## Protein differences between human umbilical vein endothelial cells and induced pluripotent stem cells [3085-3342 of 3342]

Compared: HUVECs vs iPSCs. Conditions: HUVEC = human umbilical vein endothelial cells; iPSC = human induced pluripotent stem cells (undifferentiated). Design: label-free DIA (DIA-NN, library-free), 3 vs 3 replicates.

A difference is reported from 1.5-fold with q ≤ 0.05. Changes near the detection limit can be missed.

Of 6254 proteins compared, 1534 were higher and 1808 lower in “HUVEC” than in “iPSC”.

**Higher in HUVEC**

| gene | protein | factor | replicates agreeing | q |
| --- | --- | --- | --- | --- |
| PACSIN2 | Protein kinase C and casein kinase substrate in neurons protein 2 | 1.8-fold | 3/3 | 0.03 |
| KPNA1 | Importin subunit alpha-5 | 1.8-fold | 3/3 | 0.02 |
| EIF2S2 | Eukaryotic translation initiation factor 2 subunit 2 | 1.8-fold | 3/3 | 0.01 |
| STUB1 | E3 ubiquitin-protein ligase CHIP | 1.8-fold | 3/3 | 0.01 |
| ERO1A | ERO1-like protein alpha | 1.8-fold | 3/3 | 0.02 |
| PIN1 | Peptidyl-prolyl cis-trans isomerase NIMA-interacting 1 | 1.8-fold | 3/3 | 0.05 |
| PPP3CB/PPP3CC/PPP3CA | Serine/threonine-protein phosphatase 2B catalytic subunit beta isoform | 1.8-fold | 3/3 | 0.03 |
| EIF3J | Eukaryotic translation initiation factor 3 subunit J | 1.8-fold | 3/3 | 0.04 |
| BCR | Breakpoint cluster region protein | 1.8-fold | 3/3 | 0.04 |
| ARFRP1 | ADP-ribosylation factor-related protein 1 | 1.8-fold | 3/3 | 0.04 |
| AP3M1 | AP-3 complex subunit mu-1 | 1.8-fold | 3/3 | 0.01 |
| TMOD3 | Tropomodulin-3 | 1.8-fold | 3/3 | 0.03 |
| FHIP2A | FHF complex subunit HOOK interacting protein 2A | 1.8-fold | 3/3 | 0.04 |
| KTN1 | Kinectin | 1.8-fold | 3/3 | 0.02 |
| PEX14 | Peroxisomal membrane protein PEX14 | 1.8-fold | 3/3 | 0.01 |
| ABCF2 | ATP-binding cassette sub-family F member 2 | 1.8-fold | 3/3 | 0.01 |
| MPC2 | Mitochondrial pyruvate carrier 2 | 1.8-fold | 3/3 | 0.02 |
| TMED10 | Transmembrane emp24 domain-containing protein 10 | 1.8-fold | 3/3 | 0.01 |
| IDH3B | Isocitrate dehydrogenase [NAD] subunit beta, mitochondrial | 1.8-fold | 3/3 | 0.02 |
| COG5 | Conserved oligomeric Golgi complex subunit 5 | 1.8-fold | 3/3 | 0.03 |
| MAPRE1 | Microtubule-associated protein RP/EB family member 1 | 1.8-fold | 3/3 | 0.02 |
| USP5 | Ubiquitin carboxyl-terminal hydrolase 5 | 1.8-fold | 3/3 | 0.03 |
| AP3B1 | AP-3 complex subunit beta-1 | 1.8-fold | 3/3 | 0.04 |
| TNKS1BP1 | 182 kDa tankyrase-1-binding protein | 1.8-fold | 3/3 | 0.02 |
| SCP2 | Sterol carrier protein 2 | 1.8-fold | 3/3 | 0.02 |
| EPN2 | Epsin-2 | 1.8-fold | 3/3 | 0.04 |
| DNM2 | Dynamin-2 | 1.8-fold | 3/3 | 0.01 |
| FBXO7 | F-box only protein 7 | 1.7-fold | 3/3 | 0.03 |
| RAP1B/RAP1A | Ras-related protein Rap-1b | 1.7-fold | 3/3 | 0.009 |
| SEPTIN7 | Septin-7 | 1.7-fold | 3/3 | 0.02 |
| SLC25A24 | Mitochondrial adenyl nucleotide antiporter SLC25A24 | 1.7-fold | 3/3 | 0.03 |
| CD47 | Leukocyte surface antigen CD47 | 1.7-fold | 3/3 | 0.04 |
| SRC | Proto-oncogene tyrosine-protein kinase Src | 1.7-fold | 3/3 | 0.03 |
| CAPZA2 | F-actin-capping protein subunit alpha-2 | 1.7-fold | 3/3 | 0.01 |
| BZW1 | eIF5-mimic protein 2 | 1.7-fold | 3/3 | 0.04 |
| VPS51 | Vacuolar protein sorting-associated protein 51 homolog | 1.7-fold | 3/3 | 0.04 |
| IDH2 | Isocitrate dehydrogenase [NADP], mitochondrial | 1.7-fold | 3/3 | 0.009 |
| CYRIB | CYFIP-related Rac1 interactor B | 1.7-fold | 3/3 | 0.03 |
| ETFA | Electron transfer flavoprotein subunit alpha, mitochondrial | 1.7-fold | 3/3 | 0.02 |
| ACAD9 | Complex I assembly factor ACAD9, mitochondrial | 1.7-fold | 3/3 | 0.02 |
| OS9 | Protein OS-9 | 1.7-fold | 3/3 | 0.05 |
| CTTNBP2NL | CTTNBP2 N-terminal-like protein | 1.7-fold | 3/3 | 0.03 |
| PRRC2B | Protein PRRC2B | 1.7-fold | 3/3 | 0.03 |
| AGK | Acylglycerol kinase, mitochondrial | 1.7-fold | 3/3 | 0.01 |
| CAPZA1 | F-actin-capping protein subunit alpha-1 | 1.7-fold | 3/3 | 0.01 |
| PTPRA | Receptor-type tyrosine-protein phosphatase alpha | 1.7-fold | 3/3 | 0.04 |
| PIPSL/PSMD4 | Putative PIP5K1A and PSMD4-like protein | 1.7-fold | 3/3 | 0.03 |
| SLC25A6 | ADP/ATP translocase 3 | 1.7-fold | 3/3 | 0.05 |
| CEMIP2 | Cell surface hyaluronidase CEMIP2 | 1.7-fold | 3/3 | 0.04 |
| HSPA5 | Endoplasmic reticulum chaperone BiP | 1.7-fold | 3/3 | 0.04 |
| HIGD1A | HIG1 domain family member 1A, mitochondrial | 1.7-fold | 3/3 | 0.02 |
| NDUFB3 | NADH dehydrogenase [ubiquinone] 1 beta subcomplex subunit 3 | 1.7-fold | 3/3 | 0.03 |
| VCP | Transitional endoplasmic reticulum ATPase | 1.7-fold | 3/3 | 0.02 |
| BCL2L13 | Bcl-2-like protein 13 | 1.7-fold | 3/3 | 0.04 |
| PTGES2 | Prostaglandin E synthase 2 | 1.7-fold | 3/3 | 0.02 |
| TMEM165 | Putative divalent cation/proton antiporter TMEM165 | 1.7-fold | 3/3 | 0.02 |
| SEL1L | Protein sel-1 homolog 1 | 1.7-fold | 3/3 | 0.04 |
| EXOC7 | Exocyst complex component 7 | 1.7-fold | 3/3 | 0.03 |
| SNAP23 | Synaptosomal-associated protein 23 | 1.7-fold | 3/3 | 0.02 |
| DNAJB11 | DnaJ homolog subfamily B member 11 | 1.7-fold | 3/3 | 0.04 |
| CUL2 | Cullin-2 | 1.7-fold | 3/3 | 0.03 |
| COASY | Bifunctional coenzyme A synthase | 1.7-fold | 3/3 | 0.05 |
| POTEF/ACTB/ACTG1/… | POTE ankyrin domain family member F | 1.7-fold | 3/3 | 0.01 |
| UBA3 | NEDD8-activating enzyme E1 catalytic subunit | 1.7-fold | 3/3 | 0.05 |
| SH3BP4 | SH3 domain-binding protein 4 | 1.7-fold | 3/3 | 0.05 |
| ARL8A/ARL8B | ADP-ribosylation factor-like protein 8A | 1.7-fold | 3/3 | 0.04 |
| ECSIT | Evolutionarily conserved signaling intermediate in Toll pathway, mitochondrial | 1.7-fold | 3/3 | 0.05 |
| RAB8A | Ras-related protein Rab-8A | 1.6-fold | 3/3 | 0.03 |
| AXL | Tyrosine-protein kinase receptor UFO | 1.6-fold | 3/3 | 0.04 |
| NDUFA13 | NADH dehydrogenase [ubiquinone] 1 alpha subcomplex subunit 13 | 1.6-fold | 3/3 | 0.03 |
| NFATC2IP | NFATC2-interacting protein | 1.6-fold | 3/3 | 0.05 |
| FLNA | Filamin-A | 1.6-fold | 3/3 | 0.04 |
| ARPC5L | Actin-related protein 2/3 complex subunit 5-like protein | 1.6-fold | 3/3 | 0.03 |
| ARF4 | ADP-ribosylation factor 4 | 1.6-fold | 3/3 | 0.04 |
| RETREG3 | Reticulophagy regulator 3 | 1.6-fold | 3/3 | 0.03 |
| AP2S1 | AP-2 complex subunit sigma | 1.6-fold | 3/3 | 0.03 |
| SRPRA | Signal recognition particle receptor subunit alpha | 1.6-fold | 3/3 | 0.02 |
| APLP2 | Amyloid beta precursor like protein 2 | 1.6-fold | 3/3 | 0.04 |
| STX16 | Syntaxin-16 | 1.6-fold | 3/3 | 0.04 |
| DNAJC9 | DnaJ homolog subfamily C member 9 | 1.6-fold | 3/3 | 0.05 |
| PKN2 | Serine/threonine-protein kinase N2 | 1.6-fold | 3/3 | 0.04 |
| ADRM1 | Proteasomal ubiquitin receptor ADRM1 | 1.6-fold | 3/3 | 0.02 |
| PICALM | Phosphatidylinositol-binding clathrin assembly protein | 1.6-fold | 3/3 | 0.02 |
| DCTD | Deoxycytidylate deaminase | 1.6-fold | 3/3 | 0.03 |
| ALDH2 | Aldehyde dehydrogenase, mitochondrial | 1.6-fold | 3/3 | 0.04 |
| YES1 | Tyrosine-protein kinase Yes | 1.6-fold | 3/3 | 0.02 |
| MPRIP | Myosin phosphatase Rho-interacting protein | 1.6-fold | 3/3 | 0.03 |
| TRIM26 | Tripartite motif-containing protein 26 | 1.6-fold | 3/3 | 0.04 |
| AIMP1 | Aminoacyl tRNA synthase complex-interacting multifunctional protein 1 | 1.6-fold | 3/3 | 0.04 |
| MOGS | Mannosyl-oligosaccharide glucosidase | 1.6-fold | 3/3 | 0.03 |
| ALG2 | Alpha-1,3/1,6-mannosyltransferase ALG2 | 1.6-fold | 3/3 | 0.05 |
| GORASP2 | Golgi reassembly-stacking protein 2 | 1.6-fold | 3/3 | 0.04 |
| NDUFA11 | NADH dehydrogenase [ubiquinone] 1 alpha subcomplex subunit 11 | 1.6-fold | 3/3 | 0.04 |
| PRDX5 | Peroxiredoxin-5, mitochondrial | 1.6-fold | 3/3 | 0.05 |
| FSTL1 | Follistatin-related protein 1 | 1.6-fold | 3/3 | 0.05 |
| PSMC1 | 26S proteasome regulatory subunit 4 | 1.5-fold | 3/3 | 0.04 |
| AP2A2 | AP-2 complex subunit alpha-2 | 1.5-fold | 3/3 | 0.04 |
| FH | Fumarate hydratase, mitochondrial | 1.5-fold | 3/3 | 0.03 |
| PSMC2 | 26S proteasome regulatory subunit 7 | 1.5-fold | 3/3 | 0.04 |
| HSD17B12 | Very-long-chain 3-oxoacyl-CoA reductase | 1.5-fold | 3/3 | 0.05 |
| PPM1G | Protein phosphatase 1G | 1.5-fold | 3/3 | 0.03 |
| PDAP1 | 28 kDa heat- and acid-stable phosphoprotein | 1.5-fold | 3/3 | 0.03 |
| SLC25A3 | Solute carrier family 25 member 3 | 1.5-fold | 3/3 | 0.05 |
| LAMP2 | Lysosome-associated membrane glycoprotein 2 | 1.5-fold | 3/3 | 0.05 |
| LMAN1 | Protein ERGIC-53 | 1.5-fold | 3/3 | 0.03 |
| SPTAN1 | Spectrin alpha chain, non-erythrocytic 1 | 1.5-fold | 3/3 | 0.04 |
| DLST | Dihydrolipoyllysine-residue succinyltransferase component of 2-oxoglutarate dehydrogenase complex, mitochondrial | 1.5-fold | 3/3 | 0.04 |

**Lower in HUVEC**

| gene | name | factor | replicates agreeing | q |
| --- | --- | --- | --- | --- |
| ELAVL1 | ELAV-like protein 1 | 2-fold | 3/3 | 0.03 |
| TOMM40 | Mitochondrial import receptor subunit TOM40 homolog | 2-fold | 3/3 | 0.02 |
| UBE4B | Ubiquitin conjugation factor E4 B | 2-fold | 3/3 | 0.03 |
| POR | NADPH--cytochrome P450 reductase | 2-fold | 3/3 | 0.01 |
| SNX5 | Sorting nexin-5 | 2-fold | 3/3 | 0.01 |
| ANAPC4 | Anaphase-promoting complex subunit 4 | 2-fold | 3/3 | 0.02 |
| TAF6 | Transcription initiation factor TFIID subunit 6 | 2-fold | 3/3 | 0.02 |
| WBP11 | WW domain-binding protein 11 | 2-fold | 3/3 | 0.01 |
| RAE1 | mRNA export factor RAE1 | 2-fold | 3/3 | 0.02 |
| MED23 | Mediator of RNA polymerase II transcription subunit 23 | 2-fold | 3/3 | 0.03 |
| FAF1 | FAS-associated factor 1 | 2-fold | 3/3 | 0.04 |
| NACC1 | Nucleus accumbens-associated protein 1 | 2-fold | 3/3 | 0.03 |
| UNC119B | Protein unc-119 homolog B | 1.9-fold | 3/3 | 0.02 |
| XRCC6 | X-ray repair cross-complementing protein 6 | 1.9-fold | 3/3 | 0.01 |
| ALG11 | GDP-Man:Man(3)GlcNAc(2)-PP-Dol alpha-1,2-mannosyltransferase | 1.9-fold | 3/3 | 0.03 |
| USP9Y/USP9X | Ubiquitin carboxyl-terminal hydrolase 9Y | 1.9-fold | 3/3 | 0.04 |
| ACACB/ACACA | Acetyl-CoA carboxylase 2 | 1.9-fold | 3/3 | 0.02 |
| PTBP1 | Polypyrimidine tract-binding protein 1 | 1.9-fold | 3/3 | 0.04 |
| BPHL | Serine hydrolase BPHL | 1.9-fold | 3/3 | 0.01 |
| RRM1 | Ribonucleoside-diphosphate reductase large subunit | 1.9-fold | 3/3 | 0.008 |
| TRAP1 | Heat shock protein 75 kDa, mitochondrial | 1.9-fold | 3/3 | 0.02 |
| NELFCD | Negative elongation factor C/D | 1.9-fold | 3/3 | 0.02 |
| QRSL1 | Glutamyl-tRNA(Gln) amidotransferase subunit A, mitochondrial | 1.9-fold | 3/3 | 0.03 |
| NAF1 | H/ACA ribonucleoprotein complex non-core subunit NAF1 | 1.9-fold | 3/3 | 0.03 |
| RRM2 | Ribonucleoside-diphosphate reductase subunit M2 | 1.9-fold | 3/3 | 0.02 |
| TBC1D15 | TBC1 domain family member 15 | 1.9-fold | 3/3 | 0.02 |
| GRSF1 | G-rich sequence factor 1 | 1.9-fold | 3/3 | 0.02 |
| IMPDH2 | Inosine-5'-monophosphate dehydrogenase 2 | 1.9-fold | 3/3 | 0.04 |
| PSMG3 | Proteasome assembly chaperone 3 | 1.9-fold | 3/3 | 0.04 |
| MRPS26 | Small ribosomal subunit protein mS26 | 1.9-fold | 3/3 | 0.05 |
| DHCR7 | 7-dehydrocholesterol reductase | 1.9-fold | 3/3 | 0.007 |
| HADH | Hydroxyacyl-coenzyme A dehydrogenase, mitochondrial | 1.9-fold | 3/3 | 0.02 |
| ELOC | Elongin-C | 1.9-fold | 3/3 | 0.02 |
| CDS2 | Phosphatidate cytidylyltransferase 2 | 1.9-fold | 3/3 | 0.01 |
| ARHGEF11 | Rho guanine nucleotide exchange factor 11 | 1.9-fold | 3/3 | 0.05 |
| DBT | Lipoamide acyltransferase component of branched-chain alpha-keto acid dehydrogenase complex, mitochondrial | 1.9-fold | 3/3 | 0.03 |
| ERLIN2 | Erlin-2 | 1.9-fold | 3/3 | 0.02 |
| DHRS7B | Dehydrogenase/reductase SDR family member 7B | 1.9-fold | 3/3 | 0.04 |
| SRRT | Serrate RNA effector molecule homolog | 1.9-fold | 3/3 | 0.03 |
| CACYBP | Calcyclin-binding protein | 1.9-fold | 3/3 | 0.02 |
| FOXRED1 | FAD-dependent oxidoreductase domain-containing protein 1 | 1.9-fold | 3/3 | 0.03 |
| NRF1 | Nuclear respiratory factor 1 | 1.9-fold | 3/3 | 0.04 |
| DNASE2 | Deoxyribonuclease-2-alpha | 1.9-fold | 3/3 | 0.04 |
| FUBP3 | Far upstream element-binding protein 3 | 1.9-fold | 3/3 | 0.02 |
| M6PR | Cation-dependent mannose-6-phosphate receptor | 1.9-fold | 3/3 | 0.05 |
| U2AF2 | Splicing factor U2AF 65 kDa subunit | 1.9-fold | 3/3 | 0.02 |
| IPO9 | Importin-9 | 1.9-fold | 3/3 | 0.03 |
| XPO7 | Exportin-7 | 1.9-fold | 3/3 | 0.02 |
| SNRPD3 | Small nuclear ribonucleoprotein Sm D3 | 1.9-fold | 3/3 | 0.03 |
| PPIH | Peptidyl-prolyl cis-trans isomerase H | 1.9-fold | 3/3 | 0.01 |
| DDX46 | Probable ATP-dependent RNA helicase DDX46 | 1.9-fold | 3/3 | 0.05 |
| HSPA14 | Heat shock 70 kDa protein 14 | 1.8-fold | 3/3 | 0.02 |
| DOCK7 | Dedicator of cytokinesis protein 7 | 1.8-fold | 3/3 | 0.04 |
| DAGLB | Diacylglycerol lipase-beta | 1.8-fold | 3/3 | 0.05 |
| NSMCE1 | Non-structural maintenance of chromosomes element 1 homolog | 1.8-fold | 3/3 | 0.03 |
| PRPSAP2 | Phosphoribosyl pyrophosphate synthase-associated protein 2 | 1.8-fold | 3/3 | 0.02 |
| MRGBP | MRG/MORF4L-binding protein | 1.8-fold | 3/3 | 0.02 |
| ANAPC1 | Anaphase-promoting complex subunit 1 | 1.8-fold | 3/3 | 0.02 |
| LMNB2 | Lamin-B2 | 1.8-fold | 3/3 | 0.05 |
| BCKDHB | 2-oxoisovalerate dehydrogenase subunit beta, mitochondrial | 1.8-fold | 3/3 | 0.04 |
| HSPD1 | 60 kDa heat shock protein, mitochondrial | 1.8-fold | 3/3 | 0.01 |
| PDHA1 | Pyruvate dehydrogenase E1 component subunit alpha, somatic form, mitochondrial | 1.8-fold | 3/3 | 0.009 |
| KHDRBS3 | KH domain-containing, RNA-binding, signal transduction-associated protein 3 | 1.8-fold | 3/3 | 0.04 |
| LDHB | L-lactate dehydrogenase B chain | 1.8-fold | 3/3 | 0.01 |
| METAP1 | Methionine aminopeptidase 1 | 1.8-fold | 3/3 | 0.04 |
| RPL13A | Large ribosomal subunit protein uL13 | 1.8-fold | 3/3 | 0.01 |
| CNOT7 | CCR4-NOT transcription complex subunit 7 | 1.8-fold | 3/3 | 0.02 |
| ASAH1 | Acid ceramidase | 1.8-fold | 3/3 | 0.04 |
| TP53BP1 | TP53-binding protein 1 | 1.8-fold | 3/3 | 0.04 |
| PRORP | Mitochondrial ribonuclease P catalytic subunit | 1.8-fold | 3/3 | 0.03 |
| CTPS1 | CTP synthase 1 | 1.8-fold | 3/3 | 0.02 |
| RNF20 | E3 ubiquitin-protein ligase BRE1A | 1.8-fold | 3/3 | 0.05 |
| HSPA4 | Heat shock 70 kDa protein 4 | 1.8-fold | 3/3 | 0.008 |
| TPP2 | Tripeptidyl-peptidase 2 | 1.8-fold | 3/3 | 0.02 |
| GPD2 | Glycerol-3-phosphate dehydrogenase, mitochondrial | 1.8-fold | 3/3 | 0.02 |
| PPP1R8 | Nuclear inhibitor of protein phosphatase 1 | 1.8-fold | 3/3 | 0.04 |
| WDR82 | WD repeat-containing protein 82 | 1.8-fold | 3/3 | 0.03 |
| PRDX3 | Thioredoxin-dependent peroxide reductase, mitochondrial | 1.8-fold | 3/3 | 0.02 |
| HSPE1 | 10 kDa heat shock protein, mitochondrial | 1.8-fold | 3/3 | 0.01 |
| GEMIN4 | Gem-associated protein 4 | 1.8-fold | 3/3 | 0.03 |
| DDX42 | ATP-dependent RNA helicase DDX42 | 1.8-fold | 3/3 | 0.02 |
| LCLAT1 | Lysocardiolipin acyltransferase 1 | 1.8-fold | 3/3 | 0.04 |
| LARS2 | Leucine--tRNA ligase, mitochondrial | 1.8-fold | 3/3 | 0.04 |
| ATP1B3 | Sodium/potassium-transporting ATPase subunit beta-3 | 1.8-fold | 3/3 | 0.02 |
| LAMTOR2 | Ragulator complex protein LAMTOR2 | 1.8-fold | 3/3 | 0.02 |
| RIOK2 | Serine/threonine-protein kinase RIO2 | 1.8-fold | 3/3 | 0.03 |
| FKBP4 | Peptidyl-prolyl cis-trans isomerase FKBP4 | 1.8-fold | 3/3 | 0.02 |
| MOV10 | Helicase MOV-10 | 1.8-fold | 3/3 | 0.04 |
| PDXDC1 | Pyridoxal-dependent decarboxylase domain-containing protein 1 | 1.8-fold | 3/3 | 0.02 |
| TIMM44 | Mitochondrial import inner membrane translocase subunit TIM44 | 1.8-fold | 3/3 | 0.03 |
| UBE2O | (E3-independent) E2 ubiquitin-conjugating enzyme | 1.8-fold | 3/3 | 0.04 |
| RANBP17/XPO7 | Ran-binding protein 17 | 1.8-fold | 3/3 | 0.01 |
| MDH1 | Malate dehydrogenase, cytoplasmic | 1.7-fold | 3/3 | 0.04 |
| UBQLN1 | Ubiquilin-1 | 1.7-fold | 3/3 | 0.04 |
| EWSR1 | RNA-binding protein EWS | 1.7-fold | 3/3 | 0.04 |
| RPL18 | Large ribosomal subunit protein eL18 | 1.7-fold | 3/3 | 0.01 |
| MTPAP | Poly(A) RNA polymerase, mitochondrial | 1.7-fold | 3/3 | 0.04 |
| SOD2 | Superoxide dismutase [Mn], mitochondrial | 1.7-fold | 3/3 | 0.03 |
| MAP3K4 | Mitogen-activated protein kinase kinase kinase 4 | 1.7-fold | 3/3 | 0.04 |
| MTHFD1 | C-1-tetrahydrofolate synthase, cytoplasmic | 1.7-fold | 3/3 | 0.01 |
| HNRNPUL1 | Heterogeneous nuclear ribonucleoprotein U-like protein 1 | 1.7-fold | 3/3 | 0.03 |
| ATP5F1C | ATP synthase F(1) complex subunit gamma, mitochondrial | 1.7-fold | 3/3 | 0.02 |
| TNPO2 | Transportin-2 | 1.7-fold | 3/3 | 0.04 |
| CDC16 | Cell division cycle protein 16 homolog | 1.7-fold | 3/3 | 0.03 |
| ELAC2 | Zinc phosphodiesterase ELAC protein 2 | 1.7-fold | 3/3 | 0.02 |
| KPNA6 | Importin subunit alpha-7 | 1.7-fold | 3/3 | 0.03 |
| IPO4 | Importin-4 | 1.7-fold | 3/3 | 0.02 |
| TSN | Translin | 1.7-fold | 3/3 | 0.04 |
| SET | Protein SET | 1.7-fold | 3/3 | 0.02 |
| PFAS | Phosphoribosylformylglycinamidine synthase | 1.7-fold | 3/3 | 0.02 |
| RANGAP1 | Ran GTPase-activating protein 1 | 1.7-fold | 3/3 | 0.04 |
| USP7 | Ubiquitin carboxyl-terminal hydrolase 7 | 1.7-fold | 3/3 | 0.03 |
| DNAJC11 | DnaJ homolog subfamily C member 11 | 1.7-fold | 3/3 | 0.03 |
| KYAT3 | Kynurenine--oxoglutarate transaminase 3 | 1.7-fold | 3/3 | 0.02 |
| BANF1 | Barrier-to-autointegration factor | 1.7-fold | 3/3 | 0.04 |
| DHX16 | Pre-mRNA-splicing factor ATP-dependent RNA helicase DHX16 | 1.7-fold | 3/3 | 0.05 |
| CDK11B | Cyclin-dependent kinase 11B | 1.7-fold | 3/3 | 0.04 |
| CAD | Multifunctional protein CAD | 1.7-fold | 3/3 | 0.05 |
| SEC63 | Translocation protein SEC63 homolog | 1.7-fold | 3/3 | 0.05 |
| TARS3/TARS1 | Threonine--tRNA ligase 2, cytoplasmic | 1.7-fold | 3/3 | 0.03 |
| YTHDF2 | YTH domain-containing family protein 2 | 1.7-fold | 3/3 | 0.03 |
| RPAP1 | RNA polymerase II-associated protein 1 | 1.7-fold | 3/3 | 0.04 |
| MVD | Diphosphomevalonate decarboxylase | 1.7-fold | 3/3 | 0.04 |
| ANP32A | Acidic leucine-rich nuclear phosphoprotein 32 family member A | 1.7-fold | 3/3 | 0.03 |
| RPA2 | Replication protein A 32 kDa subunit | 1.7-fold | 3/3 | 0.05 |
| LRPPRC | Leucine-rich PPR motif-containing protein, mitochondrial | 1.7-fold | 3/3 | 0.03 |
| SRSF5 | Serine/arginine-rich splicing factor 5 | 1.7-fold | 3/3 | 0.03 |
| WDR77 | Methylosome protein WDR77 | 1.7-fold | 3/3 | 0.02 |
| PLD3 | 5'-3' exonuclease PLD3 | 1.7-fold | 3/3 | 0.04 |
| CFAP20 | Cilia- and flagella-associated protein 20 | 1.7-fold | 3/3 | 0.04 |
| DDX20 | Probable ATP-dependent RNA helicase DDX20 | 1.7-fold | 3/3 | 0.05 |
| RPL26/RPL26L1 | Large ribosomal subunit protein uL24 | 1.6-fold | 3/3 | 0.03 |
| IGF2BP3 | Insulin-like growth factor 2 mRNA-binding protein 3 | 1.6-fold | 3/3 | 0.03 |
| GJA1 | Gap junction alpha-1 protein | 1.6-fold | 3/3 | 0.03 |
| DDX6 | Probable ATP-dependent RNA helicase DDX6 | 1.6-fold | 3/3 | 0.02 |
| CNOT1 | CCR4-NOT transcription complex subunit 1 | 1.6-fold | 3/3 | 0.04 |
| SUB1 | Activated RNA polymerase II transcriptional coactivator p15 | 1.6-fold | 3/3 | 0.05 |
| GMPS | GMP synthase [glutamine-hydrolyzing] | 1.6-fold | 3/3 | 0.05 |
| YARS1 | Tyrosine--tRNA ligase, cytoplasmic | 1.6-fold | 3/3 | 0.04 |
| DDX41 | Probable ATP-dependent RNA helicase DDX41 | 1.6-fold | 3/3 | 0.02 |
| FIP1L1 | Pre-mRNA 3'-end-processing factor FIP1 | 1.6-fold | 3/3 | 0.03 |
| MTCH1 | Mitochondrial carrier homolog 1 | 1.6-fold | 3/3 | 0.04 |
| BTF3L4 | Transcription factor BTF3 homolog 4 | 1.6-fold | 3/3 | 0.03 |
| IDH1 | Isocitrate dehydrogenase [NADP] cytoplasmic | 1.6-fold | 3/3 | 0.04 |
| AHCY | Adenosylhomocysteinase | 1.6-fold | 3/3 | 0.03 |
| ABCF1 | ATP-binding cassette sub-family F member 1 | 1.6-fold | 3/3 | 0.04 |
| PRMT5 | Protein arginine N-methyltransferase 5 | 1.6-fold | 3/3 | 0.04 |
| USP19 | Ubiquitin carboxyl-terminal hydrolase 19 | 1.6-fold | 3/3 | 0.04 |
| CISD2 | CDGSH iron-sulfur domain-containing protein 2 | 1.5-fold | 3/3 | 0.04 |
| RAN | GTP-binding nuclear protein Ran | 1.5-fold | 3/3 | 0.03 |
| LSS | Lanosterol synthase | 1.5-fold | 3/3 | 0.04 |